## Nacc1 Nucleus accumbens-associated protein 1, Cricetulus griseus [G3HCY8]

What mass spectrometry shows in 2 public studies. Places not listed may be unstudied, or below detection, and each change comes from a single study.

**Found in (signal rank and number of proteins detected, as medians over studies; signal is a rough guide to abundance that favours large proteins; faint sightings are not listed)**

  CHO-K1GS cells: no. 2900 of 4700 (1 study)
  CHO-K1 cells: no. 3700 of 5500 (1 study)

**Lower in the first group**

  stationary phase (168 h) vs exponential growth phase (96 h), in non-antibody-producing CHO-K1GS cells grown in shake-flask culture: 4.3x (n=4)